Title: PF3D7_0610400, Histone H3, Plasmodium falciparum [C6KSV0]

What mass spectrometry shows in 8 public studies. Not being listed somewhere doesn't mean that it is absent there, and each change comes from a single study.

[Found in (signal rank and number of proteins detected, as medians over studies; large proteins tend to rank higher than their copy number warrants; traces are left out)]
• gametocytes  no. 4 of 4300 (1 study)
• cultured cells (Plasmodium falciparum with Homo sapiens)  no. 4 of 2500 (1 study)
• asexual blood stage (Plasmodium falciparum with Homo sapiens)  no. 24 of 5900 (1 study)
• cultured cells  no. 130 of 3500 (3 studies, 16 to 230)
• stage V gametocytes  no. 950 of 2300 (1 study)

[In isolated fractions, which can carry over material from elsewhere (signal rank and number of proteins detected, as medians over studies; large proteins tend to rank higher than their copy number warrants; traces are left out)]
• gametocytes, 25-35% sucrose fraction  no. 330 of 1600 (1 study)
• gametocytes, 35-45% sucrose fraction  no. 420 of 1700 (1 study)
• gametocytes, 45-60% sucrose fraction  no. 520 of 1700 (1 study)

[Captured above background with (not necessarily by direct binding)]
• GFP-trap pull-downs from nuclear extract of mixed-stage asexual Plasmodium falciparum 3D7 parasites | BDP1-GFP pull-down vs control beads | 2.1-fold (n=4)